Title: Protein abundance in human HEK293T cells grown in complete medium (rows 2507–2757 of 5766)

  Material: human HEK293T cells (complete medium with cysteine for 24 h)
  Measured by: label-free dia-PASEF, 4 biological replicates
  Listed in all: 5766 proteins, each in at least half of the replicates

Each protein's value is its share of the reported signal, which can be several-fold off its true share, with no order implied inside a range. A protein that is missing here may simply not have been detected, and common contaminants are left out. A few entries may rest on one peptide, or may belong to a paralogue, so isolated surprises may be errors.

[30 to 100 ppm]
Symbol	Protein
AATF	Protein AATF
ABCE1	ATP-binding cassette sub-family E member 1
ABCF2	ATP-binding cassette sub-family F member 2
ACSL4	Long-chain-fatty-acid--CoA ligase 4
ACTL6A	Actin-like protein 6A
ADAM10	Disintegrin and metalloproteinase domain-containing protein 10
ADGRE5	Adhesion G protein-coupled receptor E5
AGL	Glycogen debranching enzyme
AHCYL1	S-adenosylhomocysteine hydrolase-like protein 1
AHDC1	Transcription factor Gibbin
ALDH18A1	Delta-1-pyrroline-5-carboxylate synthase
ALMS1	Centrosome-associated protein ALMS1
AMOTL1	Angiomotin-like protein 1
ANKRD39	Ankyrin repeat domain-containing protein 39
ANKRD40	Ankyrin repeat domain-containing protein 40
ANXA7	Annexin A7
ARFIP1	Arfaptin-1
ARID1B	AT-rich interactive domain-containing protein 1B
ARID3B	AT-rich interactive domain-containing protein 3B
ARL2BP	ADP-ribosylation factor-like protein 2-binding protein
ARMC6	Armadillo repeat-containing protein 6
ARPC2	Actin-related protein 2/3 complex subunit 2
ARPC3	Actin-related protein 2/3 complex subunit 3
ASPH	Aspartyl/asparaginyl beta-hydroxylase
ATAD3A	ATPase family AAA domain-containing protein 3A
ATP2A2	Sarcoplasmic/endoplasmic reticulum calcium ATPase 2
ATP2B1	Plasma membrane calcium-transporting ATPase 1
ATP5PO	ATP synthase peripheral stalk subunit OSCP, mitochondrial
ATP6AP2	Renin receptor
ATP6V0A1	V-type proton ATPase 116 kDa subunit a 1
AURKAIP1	Small ribosomal subunit protein mS38
BABAM2	BRISC and BRCA1-A complex member 2
BAD	Bcl2-associated agonist of cell death
BCL9	B-cell CLL/lymphoma 9 protein
BPNT1	3'(2'),5'-bisphosphate nucleotidase 1
BRD7	Bromodomain-containing protein 7
BROX	BRO1 domain-containing protein BROX
CABIN1	Calcineurin-binding protein cabin-1
CALCOCO2	Calcium-binding and coiled-coil domain-containing protein 2
CAMSAP3	Calmodulin-regulated spectrin-associated protein 3
CAPNS1	Calpain small subunit 1
CASP8AP2	CASP8-associated protein 2
CCDC186	Coiled-coil domain-containing protein 186
CCNT1	Cyclin-T1
CCP110	Centriolar coiled-coil protein of 110 kDa
CD46	Membrane cofactor protein
CDC25C	M-phase inducer phosphatase 3
CDC42	Cell division control protein 42 homolog
CDC42EP2	Cdc42 effector protein 2
CDR2	Cerebellar degeneration-related protein 2
CLPP	ATP-dependent Clp protease proteolytic subunit, mitochondrial
CNTRL	Centriolin
COL6A1	Collagen alpha-1(VI) chain
COMMD6	COMM domain-containing protein 6
COPB1	Coatomer subunit beta
COPS8	COP9 signalosome complex subunit 8
COPZ1	Coatomer subunit zeta-1
CORO1C	Coronin-1C
CRYBG3	Very large A-kinase anchor protein
CTBP2	C-terminal-binding protein 2
CTDP1	RNA polymerase II subunit A C-terminal domain phosphatase
CTNNB1	Catenin beta-1
CTNNBIP1	Beta-catenin-interacting protein 1
CTNNBL1	Beta-catenin-like protein 1
CYREN	Cell cycle regulator of non-homologous end joining
DCP1A	mRNA-decapping enzyme 1A
DDX19B	ATP-dependent RNA helicase DDX19B
DDX6	Probable ATP-dependent RNA helicase DDX6
DIABLO	Diablo IAP-binding mitochondrial protein
DIS3	Exosome complex exonuclease RRP44
DLGAP4	Disks large-associated protein 4
DSC2	Desmocollin-2
DSP	Desmoplakin
DTYMK	Thymidylate kinase
DUS3L	tRNA-dihydrouridine(47) synthase [NAD(P)(+)]-like
E2F5	Transcription factor E2F5
EFNB1	Ephrin-B1
EHD1	EH domain-containing protein 1
EMSY	BRCA2-interacting transcriptional repressor EMSY
ERICH5	Glutamate-rich protein 5
EXO1	Exonuclease 1
EXOSC8	Exosome complex component RRP43
FAM177A1	Protein FAM177A1
FKBPL	FK506-binding protein-like
FOXO3	Forkhead box protein O3
GAK	Cyclin-G-associated kinase
GAMT	Guanidinoacetate N-methyltransferase
GGA1	ADP-ribosylation factor-binding protein GGA1
GGA3	ADP-ribosylation factor-binding protein GGA3
GNPNAT1	Glucosamine 6-phosphate N-acetyltransferase
GOSR1	Golgi SNAP receptor complex member 1
GPATCH1	G patch domain-containing protein 1
GPS1	COP9 signalosome complex subunit 1
GSTM3	Glutathione S-transferase Mu 3
GTF2B	Transcription initiation factor IIB
HACD3	Very-long-chain (3R)-3-hydroxyacyl-CoA dehydratase 3
HARS1	Histidine--tRNA ligase, cytoplasmic
HAUS8	HAUS augmin-like complex subunit 8
HCCS	Holocytochrome c-type synthase
HEATR3	HEAT repeat-containing protein 3
HM13	Signal peptide peptidase
HMMR	Hyaluronan mediated motility receptor
HOMER1	Homer protein homolog 1
HRAS	GTPase HRas
HSPA14	Heat shock 70 kDa protein 14
IFNGR1	Interferon gamma receptor 1
IFT20	Intraflagellar transport protein 20 homolog
IMPA1	Inositol monophosphatase 1
INTS7	Integrator complex subunit 7
ISYNA1	Inositol-3-phosphate synthase 1
JPH1	Junctophilin-1
KAT6A	Histone acetyltransferase KAT6A
KCTD3	BTB/POZ domain-containing protein KCTD3
KDM3B	Lysine-specific demethylase 3B
KLRG2	Killer cell lectin-like receptor subfamily G member 2
LGALSL	Galectin-related protein
LYSMD1	LysM and putative peptidoglycan-binding domain-containing protein 1
MACROH2A2	Core histone macro-H2A.2
MAFG	Transcription factor MafG
MAP2K2	Dual specificity mitogen-activated protein kinase kinase 2
MBD2	Methyl-CpG-binding domain protein 2
MDP1	Magnesium-dependent phosphatase 1
MED30	Mediator of RNA polymerase II transcription subunit 30
MED8	Mediator of RNA polymerase II transcription subunit 8
MICOS13	MICOS complex subunit MIC13
MID1	E3 ubiquitin-protein ligase Midline-1
MLEC	Malectin
MMUT	Methylmalonyl-CoA mutase, mitochondrial
MRPS18B	Small ribosomal subunit protein mS40
MRPS27	Small ribosomal subunit protein mS27
MRPS34	Small ribosomal subunit protein mS34
MRPS6	Small ribosomal subunit protein bS6m
MYBL2	Myb-related protein B
MZT2B	Mitotic-spindle organizing protein 2B
NAMPT	Nicotinamide phosphoribosyltransferase
NELFB	Negative elongation factor B
NEMF	Ribosome quality control complex subunit NEMF
NGRN	Neugrin
NOL4L	Nucleolar protein 4-like
NPLOC4	Nuclear protein localization protein 4 homolog
NRAS	GTPase NRas
NUDT10	Diphosphoinositol polyphosphate phosphohydrolase 3-alpha
NUMBL	Numb-like protein
OGA	Protein O-GlcNAcase
OGT	UDP-N-acetylglucosamine--peptide N-acetylglucosaminyltransferase 110 kDa subunit
OLA1	Obg-like ATPase 1
P3H1	Prolyl 3-hydroxylase 1
P4HA1	Prolyl 4-hydroxylase subunit alpha-1
PACSIN3	Protein kinase C and casein kinase substrate in neurons protein 3
PAK1	Serine/threonine-protein kinase PAK 1
PAM16	Mitochondrial import inner membrane translocase subunit TIM16
PARD6B	Partitioning defective 6 homolog beta
PARN	Poly(A)-specific ribonuclease PARN
PDLIM2	PDZ and LIM domain protein 2
PGLS	6-phosphogluconolactonase
PGP	Glycerol-3-phosphate phosphatase
PHB2	Prohibitin-2
PITRM1	Presequence protease, mitochondrial
PML	Protein PML
POLR2E	DNA-directed RNA polymerases I, II, and III subunit RPABC1
POLR2H	DNA-directed RNA polymerases I, II, and III subunit RPABC3
POLR3D	DNA-directed RNA polymerase III subunit RPC4
PPP1R9A	Neurabin-1
PPP5C	Serine/threonine-protein phosphatase 5
PPT1	Palmitoyl-protein thioesterase 1
PROSER2	Proline and serine-rich protein 2
PRPSAP2	Phosphoribosyl pyrophosphate synthase-associated protein 2
PRR14L	Protein PRR14L
PSRC1	Proline/serine-rich coiled-coil protein 1
PTCD3	Small ribosomal subunit protein mS39
PTPRG	Receptor-type tyrosine-protein phosphatase gamma
QSER1	Glutamine and serine-rich protein 1
RAB2A	Ras-related protein Rab-2A
RAB35	Ras-related protein Rab-35
RAB6A	Ras-related protein Rab-6A
RANBP9	Ran-binding protein 9
RAVER1	Ribonucleoprotein PTB-binding 1
RB1CC1	RB1-inducible coiled-coil protein 1
RBBP5	Retinoblastoma-binding protein 5
RBM15	RNA-binding protein 15
RNASEH2A	Ribonuclease H2 subunit A
RPA1	Replication protein A 70 kDa DNA-binding subunit
RPL10	Large ribosomal subunit protein uL16
RPL18A	Large ribosomal subunit protein eL20
RPL32	Large ribosomal subunit protein eL32
RPL37A	Large ribosomal subunit protein eL43
RRP1	Ribosomal RNA processing protein 1 homolog A
RTN1	Reticulon-1
SAP130	Histone deacetylase complex subunit SAP130
SCAMP4	Secretory carrier-associated membrane protein 4
SDAD1	Protein SDA1 homolog
SDHA	Succinate dehydrogenase [ubiquinone] flavoprotein subunit, mitochondrial
SDHB	Succinate dehydrogenase [ubiquinone] iron-sulfur subunit, mitochondrial
SEC61B	Protein transport protein Sec61 subunit beta
SEPHS1	Selenide, water dikinase 1
SF3B6	Splicing factor 3B subunit 6
SIRT1	NAD-dependent protein deacetylase sirtuin-1
SLAIN1	SLAIN motif-containing protein 1
SLC38A2	Sodium-coupled neutral amino acid symporter 2
SLIT2	Slit homolog 2 protein
SMS	Spermine synthase
SMU1	WD40 repeat-containing protein SMU1
SNRNP40	U5 small nuclear ribonucleoprotein 40 kDa protein
SNRNP48	U11/U12 small nuclear ribonucleoprotein 48 kDa protein
SNRPD1	Small nuclear ribonucleoprotein Sm D1
SNX6	Sorting nexin-6
SOAT1	Sterol O-acyltransferase 1
SP4	Transcription factor Sp4
SRSF12	Serine/arginine-rich splicing factor 12
STIM1	Stromal interaction molecule 1
STRN	Striatin
SV2A	Synaptic vesicle glycoprotein 2A
SVIL	Supervillin
SYNGR1	Synaptogyrin-1
TERF2	Telomeric repeat-binding factor 2
TEX264	Testis-expressed protein 264
TFAP4	Transcription factor AP-4
TICRR	Treslin
TIPRL	TIP41-like protein
TJP2	Tight junction protein 2
TMED2	Transmembrane emp24 domain-containing protein 2
TMED8	Protein TMED8
TMTC3	Protein O-mannosyl-transferase TMTC3
TOMM70	Mitochondrial import receptor subunit TOM70
TOR1AIP2	Torsin-1A-interacting protein 2
TPP1	Tripeptidyl-peptidase 1
TPPP3	Tubulin polymerization-promoting protein family member 3
TRIM33	E3 ubiquitin-protein ligase TRIM33
TSC22D2	TSC22 domain family protein 2
TSN	Translin
TTC4	Tetratricopeptide repeat protein 4
TUBA1A	Tubulin alpha-1A chain
UAP1	UDP-N-acetylhexosamine pyrophosphorylase
UBE2R2	Ubiquitin-conjugating enzyme E2 R2
UBR2	E3 ubiquitin-protein ligase UBR2
UBTF	Nucleolar transcription factor 1
UQCR10	Cytochrome b-c1 complex subunit 9
UQCRC1	Cytochrome b-c1 complex subunit 1, mitochondrial
UQCRC2	Cytochrome b-c1 complex subunit 2, mitochondrial
UROD	Uroporphyrinogen decarboxylase
UTP3	Something about silencing protein 10
VHL	von Hippel-Lindau disease tumor suppressor
WARS1	Tryptophan--tRNA ligase, cytoplasmic
WDR18	WD repeat-containing protein 18
WNK2	Serine/threonine-protein kinase WNK2
YJU2	Splicing factor YJU2
ZDHHC5	Palmitoyltransferase ZDHHC5
ZFC3H1	Zinc finger C3H1 domain-containing protein
ZFP36L2	mRNA decay activator protein ZFP36L2
ZGPAT	Zinc finger CCCH-type with G patch domain-containing protein
ZIC2	Zinc finger protein ZIC 2